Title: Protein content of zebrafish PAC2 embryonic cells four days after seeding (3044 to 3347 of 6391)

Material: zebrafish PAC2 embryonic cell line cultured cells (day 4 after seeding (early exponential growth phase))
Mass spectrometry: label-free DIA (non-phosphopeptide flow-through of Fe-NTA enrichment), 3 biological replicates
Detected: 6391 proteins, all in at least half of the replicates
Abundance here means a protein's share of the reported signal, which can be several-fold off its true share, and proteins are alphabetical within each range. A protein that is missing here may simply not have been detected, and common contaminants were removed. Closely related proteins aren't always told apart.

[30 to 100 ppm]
A0A8M1RH31
A0A8M1RT39
A0A8M2BAY8
A0A8M2BHG7
A0A8M3AN80
A0A8M3AQX4
A0A8M3AWT2
A0A8M6YTF7
A0A8M6YV57
A0A8M6YWE2
A0A8M6Z2D5
A0A8M6Z5F8
A0A8M9PD17
A0A8M9PWT2
A0A8M9QE90
A0A8M9QJJ8
A0A8M9QLL1
A0A8N7TCS9
aarsd1 (Alanyl-tRNA editing protein Aarsd1) [Q6DEJ5]
abcc1 (Multidrug resistance-associated protein 1) [A0A0R4IC81]
abcc5 (ATP-binding cassette sub-family C member 5) [E1B2R7]
ago4 (Protein argonaute-4) [K4IAH1]
ahcyl2b (Adenosylhomocysteinase-like 2b) [Q6PC06]
ahr2 (Aryl hydrocarbon receptor) [Q9YGV3]
aldh3a2b (Aldehyde dehydrogenase) [E9QH31]
ankhd1 (Ankyrin repeat and KH domain-containing 1) [A0A0R4IUB2]
anp32a (Acidic leucine-rich nuclear phosphoprotein 32 family member A) [Q7ZUP0]
ap1s2 (AP complex subunit sigma) [Q6P0R9]
aplp2 (Amyloid beta (A4) precursor-like protein 2) [A0A2R8Q4V0]
appl2 (DCC-interacting protein 13-beta) [B2XCM0]
arfip2a (Arfaptin-2a isoform X1) [A0A8M2B475]
arhgef28a (Rho guanine nucleotide exchange factor 28 isoform X2) [A0A8M3ASG5]
arhgef7b (Rho guanine nucleotide exchange factor 7b isoform X3) [A0A8M6Z512]
arid2 (AT rich interactive domain 2 (ARID, RFX-like)) [A0JPE6]
arih2 (RBR-type E3 ubiquitin transferase) [Q7T355]
arl8a (ADP-ribosylation factor-like 8A) [F8W2P1]
arl9 (ADP-ribosylation factor-like protein 9) [Q0P495]
atp6v0a1a (V-type proton ATPase subunit a) [Q6NY92]
bmb (Protein brambleberry) [I6V1W0]
bms1 (BMS1 ribosome biogenesis factor) [E7F349]
btaf1 (TATA-binding protein-associated factor 172) [A0A8M2BGW0]
cadm2a (Cell adhesion molecule 2a isoform X5) [A0A8M2B1G4]
caprin1a (Caprin-1a isoform X2) [A0A8M2BJI8]
carhsp1 (Calcium-regulated heat-stable protein 1) [A0A8M1PFD0]
casp3a (Caspase-3) [Q98UI8]
casp9 (Caspase-9) [F1QSB1]
cbsb (Cystathionine beta-synthase) [Q5EI65]
cc2d1a (Coiled-coil and C2 domain-containing protein 1B) [A0A8M1Q7L9]
ccdc124 (Coiled-coil domain-containing protein 124) [Q6PHE8]
ccdc61 (Centrosomal protein CCDC61) [Q08CF3]
ccnb1 (G2/mitotic-specific cyclin-B1) [Q9IB44]
cd151 (Tetraspanin) [A0A8M2BLG9]
cdc42bpb (non-specific serine/threonine protein kinase) [A0A8M9PBW0]
cdc42ep1a (Cdc42 effector protein 1) [A0A8M2B274]
cdh10b (Cadherin-10) [A0A0G2L2D6]
cdk12 (Cyclin-dependent kinase 12) [F1R6Y1]
cebpz (CCAAT/enhancer-binding protein zeta) [F1R9Z2]
chchd10 (Coiled-coil-helix-coiled-coil-helix domain-containing 10) [Q6PBP6]
chd1 (Chromodomain helicase DNA-binding protein 1) [A0A0R4IAE4]
chek1 (Serine/threonine-protein kinase CHK1) [A0A8M9PQA7]
chmp5 (Charged multivesicular body protein 5) [Q7T339]
clgn (Calmegin isoform X1) [A0A8M2B772]
coa7 (Cytochrome c oxidase assembly factor 7) [Q5TYQ3]
col26a1 (Uncharacterized protein col26a1 isoform X1) [A0A8M2BKI7]
colgalt1 (Procollagen galactosyltransferase 1) [A5PMF6]
commd2 (COMM domain-containing 2) [Q6DH33]
commd7 (COMM domain-containing protein 7) [Q6DBX2]
cope (Coatomer subunit epsilon) [Q5U3E8]
cops4 (COP9 signalosome complex subunit 4) [Q6P0H6]
coq3 (Ubiquinone biosynthesis O-methyltransferase, mitochondrial) [Q6DHK4]
cox5ab (Cytochrome c oxidase subunit 5A, mitochondrial) [A0A0R4IVC8]
cpped1 (Serine/threonine-protein phosphatase CPPED1) [Q5U3W0]
cpt1ab (carnitine O-palmitoyltransferase) [A0A8M9PR97]
crata (Carnitine O-acetyltransferase) [Q642H6]
crtap (Cartilage associated protein) [Q6NWL3]
cul2 (Cullin-2) [A0A8M9P612]
cwc22 (Pre-mRNA-splicing factor CWC22 homolog) [Q08C72]
cwc27 (Spliceosome-associated protein CWC27 homolog) [Q7ZW86]
cwf19l1 (CWF19-like protein 1) [Q5RGJ5]
cyb5r2 (NADH-cytochrome b5 reductase 2) [Q0P487]
cyth3b (Cytohesin 1a) [A0A2R8QK04]
dctn5 (Dynactin subunit 5) [Q6DGN7]
dennd4c (DENN domain-containing protein 4C isoform X2) [A0A0R4IIC4]
dhdds (Alkyl transferase) [Q6NXA2]
dhx16 (Pre-mRNA-splicing factor ATP-dependent RNA helicase DHX16) [Q7ZVV8]
dnajc11a (DnaJ homolog subfamily C member 11) [Q802X9]
dnajc21 (DnaJ homolog subfamily C member 21) [Q6PGY5]
dohh (Deoxyhypusine hydroxylase) [Q7ZUX6]
dtd1 (D-aminoacyl-tRNA deacylase 1) [F1QGC8]
echdc3 (Enoyl-CoA hydratase domain-containing protein 3, mitochondrial) [A0PJR5]
efhd2 (EF-hand domain family, member D2) [Q1LVD7]
eif3m (Eukaryotic translation initiation factor 3 subunit M) [Q7T3B0]
eif4g3a (Eukaryotic translation initiation factor 4 gamma, 3a) [A0A140LGN9]
epb41l3b (Band 4.1-like protein 3b) [Q6NSM6]
ephb2b (receptor protein-tyrosine kinase) [A2CEJ3]
eps15 (Epidermal growth factor receptor pathway substrate 15) [F1QIJ6]
erf (ETS domain-containing transcription factor ERF) [Q1LY54]
exosc9 (Exosome complex component RRP45) [Q5XJQ5]
fam120b (Constitutive coactivator of peroxisome proliferator-activated receptor gamma isoform X1) [A0A8M2BGU7]
fam50a (Protein FAM50A) [Q568K9]
fam98a (Family with sequence similarity 98 member A) [X1WEE6]
fkbp11 (peptidylprolyl isomerase) [Q7ZZA3]
fmr1 (KH domain containing RNA-binding protein FMR1) [Q9DF20]
gabpa (GA-binding protein alpha chain) [Q9I9E8]
galns (N-acetylgalactosamine-6-sulfatase) [F8W261]
gclm (Glutamate--cysteine ligase regulatory subunit) [Q803D0]
gfm2 (Ribosome-releasing factor 2, mitochondrial) [A0JMI9]
ghitm (Growth hormone-inducible transmembrane protein) [Q6NYV2]
gins4 (DNA replication complex GINS protein SLD5) [A0A2R8Q9M1]
git1 (ARF GTPase-activating protein GIT1 isoform X1) [A0A0R4IPR8]
gja1 (Gap junction alpha-1 protein) [O57474]
gmds (GDP-mannose 4,6 dehydratase) [Q1LVF8]
gng12a (Guanine nucleotide-binding protein subunit gamma) [A0A8M3ANZ5]
gnl3l (FLJ10613-like) [Q7SZX9]
gnpnat1 (Glucosamine 6-phosphate N-acetyltransferase) [Q4VBJ4]
gnsa (N-acetylglucosamine-6-sulfatase) [Q4V902]
golgb1 (Golgin subfamily B member 1 isoform X1) [A0A8M2BC86]
gphna (Gephyrin) [A0A8M9P8X5]
grb2b (Growth factor receptor-bound protein 2) [Q6PC73]
gstt1a (glutathione transferase) [E7EZ94]
gtf2b (Transcription initiation factor IIB) [Q7SX98]
gtpbp6 (Putative GTP-binding protein 6) [A0A8M3B3J4]
h6pd (GDH/6PGL endoplasmic bifunctional protein) [E7FGT2]
haao (3-hydroxyanthranilate 3,4-dioxygenase) [F1QYC7]
hdac3 (Histone deacetylase 3) [Q803C3]
hdac8 (Histone deacetylase 8) [Q7SXM0]
heatr5b (HEAT repeat-containing protein 5B) [A0A0R4ISV1]
hira (Protein HIRA) [A2CEX6]
icam3 (Intercellular adhesion molecule 1 isoform X1) [A0A8M1RDF3]
igf2r (Cation-independent mannose-6-phosphate receptor isoform X1) [A0A8M9PSQ1]
igfbp6b (Insulin-like growth factor-binding protein 6) [F6N9E8]
inpp4ab (Inositol polyphosphate-4-phosphatase type I A) [A0A8M6YZL6]
inppl1b (Phosphatidylinositol 3,4,5-trisphosphate 5-phosphatase 2B) [Q2I6J0]
irak4 (Interleukin-1 receptor-associated kinase 4) [Q7ZVW7]
irf2bp2a (Interferon regulatory factor 2-binding protein 2-A) [Q6NZT6]
irf3 (Interferon regulatory factor 3) [B7SEE0]
itpa (Inosine triphosphate pyrophosphatase) [A5WVX0]
itpk1b (Inositol-tetrakisphosphate 1-kinase) [X1WEB0]
jcada (Junctional cadherin 5-associated a) [E7FAR1]
jupa (Junction plakoglobin a) [Q9PVF7]
kif2a (Kinesin-like protein) [A0A8M2BEB6]
kif4 (Kinesin family member 4) [Q6P9P4]
klc1b (Kinesin light chain) [Q7ZVT4]
lace1b (Lactation elevated protein 1 homolog B) [Q5TYS0]
lars2 (leucine--tRNA ligase) [A7MBM0]
LOC101885612 (Si:ch73-42p12.2) [A0A2R8Q9P1]
LOC103908683 (Uncharacterized protein) [A0A8M9Q906]
lpar1 (Lysophosphatidic acid receptor 1) [Q6DHQ8]
lsm12b (Protein LSM12 homolog B) [Q6NSN1]
lsm5 (U6 snRNA-associated Sm-like protein LSm5) [A7E2L8]
map2k4a (mitogen-activated protein kinase kinase) [A0A8M2BBT8]
map7d1b (MAP7 domain-containing protein 1b isoform X2) [A0A8M2BL12]
map7d3 (MAP7 domain-containing protein 3) [A0A8M1QLL1]
mbnl1 (Muscleblind-like protein 1 isoform A) [A5YC46]
meaf6 (Chromatin modification-related protein MEAF6) [Q6AZD3]
mob1a (MOB kinase activator 1A) [Q7ZV70]
mogs (Mannosyl-oligosaccharide glucosidase) [A1L1S8]
mpzl1l (Myelin protein zero-like 1 like) [E7F7T2]
mrm3a (rRNA methyltransferase 3A, mitochondrial) [A0A2R8QBA5]
mrpl11 (Large ribosomal subunit protein uL11) [Q6DGU3]
mrpl17 (Large ribosomal subunit protein bL17m) [Q66I81]
mrpl37 (Large ribosomal subunit protein mL37) [A3KP51]
mrps26 (Small ribosomal subunit protein mS26) [Q6DH29]
msrb3 (Peptide-methionine (R)-S-oxide reductase) [A0A8M1P8M4]
msto1 (Protein misato homolog 1) [Q1L908]
mt-nd5 (NADH-ubiquinone oxidoreductase chain 5) [Q9MIY0]
mtx2 (Metaxin-2) [Q6WFZ4]
myadma (Myeloid-associated differentiation marker homolog) [B0S636]
mycbp2 (E3 ubiquitin-protein ligase MYCBP2) [A0A8M3AVW8]
nadk2 (NAD kinase 2, mitochondrial) [A0A0R4IKV3]
nae1 (NEDD8-activating enzyme E1 regulatory subunit) [Q7SXP2]
nars2 (asparagine--tRNA ligase) [Q08CE2]
ncam1a (NCAM) [B3DH85]
ndor1 (NADPH-dependent diflavin oxidoreductase 1) [Q6PFP6]
ndufv3 (NADH dehydrogenase [ubiquinone] flavoprotein 3, mitochondrial isoform X2) [A0A8M3AW01]
nedd4l (E3 ubiquitin-protein ligase NEDD4-like) [A0A8M2B803]
nip7 (60S ribosome subunit biogenesis protein NIP7 homolog) [Q503P2]
nrp2a (Neuropilin) [Q6T868]
nt5dc3 (5'-nucleotidase domain-containing 3) [E7FFE8]
nuak1a (non-specific serine/threonine protein kinase) [F1R343]
nubp2 (Cytosolic Fe-S cluster assembly factor nubp2) [Q3B7Q7]
nufip2 (FMR1-interacting protein NUFIP2) [E7FCK6]
nup107 (Nuclear pore complex protein) [Q5RGI2]
nup37 (Nucleoporin Nup37) [Q6DHK2]
ocrl (Inositol polyphosphate 5-phosphatase OCRL) [A0A0R4IPY6]
oxa1l (Mitochondrial inner membrane protein OXA1L) [F1QFT8]
oxsr1b (Serine/threonine-protein kinase OSR1) [Q6NWY2]
p4ha1a (Prolyl 4-hydroxylase subunit alpha-1) [A0A0R4IQ20]
pafah1b1a (Lissencephaly-1 homolog A) [Q7T394]
pak4 (non-specific serine/threonine protein kinase) [F1QZR2]
pals2a (MAGUK p55 subfamily member 6a isoform X2) [A0A2R8Q1T2]
park7 (Parkinson disease protein 7 homolog) [Q5XJ36]
pbxip1a (Uncharacterized protein pbxip1a isoform X1) [A0A8M2B630]
pelo (Protein pelota homolog) [Q7ZWC4]
pgm3 (Phosphoacetylglucosamine mutase) [Q5XFY0]
pigu (Phosphatidylinositol glycan anchor biosynthesis class U protein precursor) [D5MQ15]
pik3ca (Phosphatidylinositol 4,5-bisphosphate 3-kinase catalytic subunit alpha isoform) [F1QAD7]
plpp1b (Phospholipid phosphatase 1) [A0A8M1PYW2]
polr1a (DNA-directed RNA polymerase subunit) [A0A0R4I9V4]
polr3f (DNA-directed RNA polymerase III subunit RPC6) [Q7ZTZ0]
ppfibp1b (PPFIA-binding protein 1b) [A0A2R8QNZ1]
ppp4r2a (Serine/threonine-protein phosphatase 4 regulatory subunit 2-A) [Q6P964]
prkab1b (5'-AMP-activated protein kinase subunit beta-1b) [Q6NY31]
prkar2aa (cAMP-dependent protein kinase type II-alpha regulatory subunit) [A9C3T0]
psmb12 (Proteasome subunit beta) [Q9PUS6]
ptk2ab (Focal adhesion kinase 1) [A0A2R8RR02]
ptp4a2a (Protein tyrosine phosphatase 4A2a) [Q63ZV9]
ptpn13 (Tyrosine-protein phosphatase non-receptor type 13) [A0A0R4IPR0]
ptpn23a (Tyrosine-protein phosphatase non-receptor type 23) [F1Q653]
rap2b (small monomeric GTPase) [Q7SY59]
rbl1 (Retinoblastoma-like protein 1) [B3DI38]
rbm25b (RNA-binding motif protein 25b) [A8DZA0]
rbm28 (RNA-binding protein 28) [Q7ZTZ1]
rbm39b (RNA-binding motif protein 39b) [Q58ER0]
rbm45 (RNA-binding motif protein 45) [B0S522]
rbms2a (RNA-binding motif, single stranded-interacting protein 2a) [E7F112]
ric8a (Chaperone Ric-8A) [Q642H7]
ripk1l (Receptor-interacting protein 1) [Q0MSH9]
rrbp1a (Ribosome-binding protein 1a) [B8A4D7]
rrp1 (Ribosomal RNA processing protein 1 homolog A) [A0A8M9QJV2]
rrp12 (RRP12-like protein) [Q4KMF4]
rrs1 (Ribosome biogenesis regulatory protein) [Q7SX91]
rusf1 (Zgc:162613 protein) [A3KNW8]
s100a10b (Protein S100) [Q7ZVA4]
sart3 (Spliceosome associated factor 3, U4/U6 recycling protein) [B3DJT0]
sbds (Ribosome maturation protein SBDS) [Q7ZW65]
scamp2 (Secretory carrier-associated membrane protein) [Q7ZV08]
scrn2 (Secernin-2) [Q5TYS5]
sdad1 (Protein SDA1 homolog) [Q6NV26]
sdr39u1 (Epimerase family protein SDR39U1) [Q08C46]
sec22ba (Vesicle-trafficking protein SEC22b-A) [Q7ZV15]
seh1l (Nucleoporin SEH1) [Q6TGU2]
septin7b (Septin) [A0A8M1NZC4]
sft2d3 (Vesicle transport protein) [X1WFG3]
sfxn1 (Sidoreflexin) [F1R5W5]
sgpp1a (Si:ch211-212g7.6) [F1QK11]
si:ch1073-291c23.2 (Si:ch1073-291c23.2) [A0A8M1P317]
si:ch211-105c13.3 (Si:ch211-105c13.3) [E7FAE7]
si:ch211-11k18.4 (Si:ch211-11k18.4) [E7F0T8]
si:ch211-201o1.1 (NACHT, LRR and PYD domains-containing protein 3) [A0A8M1RJ47]
si:ch211-266i6.3 (Cytoskeleton-associated protein 2 isoform X2) [A0A8M9QCL0]
si:ch211-71n6.4 (Carboxylic ester hydrolase) [A0A0R4IYT8]
si:dkey-222f8.3 (Uridylate-specific endoribonuclease) [B3DK73]
si:dkey-240h12.4 (Death-associated protein kinase 2) [A0A8M9PBF2]
si:dkeyp-84f3.5 (Si:dkeyp-84f3.5) [X1WGY3]
slc12a4 (Solute carrier family 12 member 4) [F1QBW2]
slc25a17l (Peroxisomal membrane protein PMP34) [E7FBD9]
slc25a26 (Mitochondrial S-adenosylmethionine carrier protein) [Q4V9P0]
slc29a1a (Equilibrative nucleoside transporter 1a isoform X1) [F1QAM5]
slc4a2a (Anion exchange protein) [A0A8M9PZ09]
slc4a7 (Anion exchange protein) [A0A8M9PK92]
smarca2 (Probable global transcription activator SNF2L2) [Q1MTE3]
smurf2 (E3 ubiquitin-protein ligase SMURF2) [A9JRZ0]
snrpb2 (Small nuclear ribonucleoprotein polypeptide B2) [R4GDR2]
spns1 (Protein spinster homolog 1) [Q7ZU13]
srbd1 (S1 RNA-binding domain-containing protein 1 isoform X1) [A0A8M9QFT1]
srsf10b (Serine/arginine-rich splicing factor 10) [Q7SZS0]
ssbp1 (Single-stranded DNA-binding protein, mitochondrial) [B8A5I7]
strap (Serine-threonine kinase receptor-associated protein) [Q7ZW92]
stxbp3 (Syntaxin-binding protein 3) [Q6PD84]
stxbp6 (Syntaxin-binding protein 6) [Q6IQP2]
surf1 (SURF1-like protein) [A1L248]
tap1 (Antigen peptide transporter 1) [E7F8A9]
tbc1d8b (TBC1 domain family member 8B) [A0A8M2BCH4]
tbck (TBC domain-containing protein kinase-like protein) [E7F1V3]
tdg.1 (G/T mismatch-specific thymine DNA glycosylase) [A0A8M2BA24]
tent2 (Poly(A) RNA polymerase GLD2) [Q503I9]
them6 (Protein THEM6) [B0JZP3]
thoc6 (THO complex subunit 6 homolog) [Q5XJS5]
tk1 (Thymidine kinase) [Q803Y1]
tm9sf4 (Transmembrane 9 superfamily member) [F1Q4U1]
tma16 (Translation machinery-associated protein 16) [A7MCB7]
tmem161a (Transmembrane protein 161A) [Q0V947]
toe1 (Target of EGR1 protein 1) [B8A5U4]
top3b (DNA topoisomerase) [F1QNX4]
trabd (TraB domain-containing protein isoform X1) [A0A8M2BH73]
trappc2l (Trafficking protein particle complex subunit 2-like protein) [A0A2R8S035]
trappc3 (Trafficking protein particle complex subunit) [Q6DC31]
trappc6bl (Trafficking protein particle complex subunit 6B) [Q6NUY4]
trip13 (Pachytene checkpoint protein 2 homolog) [Q6PH52]
trrap (Transformation/transcription domain-associated protein) [A0A0R4ITC5]
tsg101a (Tumor susceptibility 101a) [Q6IQ70]
txnipa (Thioredoxin-interacting protein) [Q7ZWB6]
txnrd2.2 (thioredoxin-disulfide reductase (NADPH)) [F1Q6Z6]
ubr5 (E3 ubiquitin-protein ligase UBR5) [A0A8M1NV16]
uevld (Ubiquitin-conjugating enzyme E2 variant 3) [Q6DBY5]
usp12b (Ubiquitin carboxyl-terminal hydrolase) [E7F4N9]
usp24 (Ubiquitin carboxyl-terminal hydrolase 24) [A0A8M1RKY0]
usp3 (Ubiquitin carboxyl-terminal hydrolase) [X1WG21]
utp25 (U3 small nucleolar RNA-associated protein 25 homolog) [Q6PEH4]
utp3 (Something about silencing protein 10) [Q66I02]
vps33a (Vacuolar protein sorting-associated protein 33A) [A0A0R4ID82]
vrk2 (non-specific serine/threonine protein kinase) [B8JHS7]
vwa5a (Zgc:92481) [Q66HV5]
washc4 (WASH complex subunit 4) [E7F4L4]
wbp2nl (Postacrosomal sheath WW domain-binding protein) [Q7T369]
wdr44 (WD repeat-containing protein 44) [A5PN22]
yes1 (Tyrosine-protein kinase yes) [A1A5H8]
yy1a (Transcription factor YY1) [Q7T1S3]
zbtb8os (Protein archease) [Q566V0]
zfr2 (Zinc finger RNA-binding protein) [A0A8M1RL31]
zgc:171772 (60S ribosomal protein L37a) [A7YY10]
zgc:66022 (Mitochondrial fission factor homolog B) [Q7SZQ4]
znf576.2 (Zgc:175096 protein) [A9JTF6]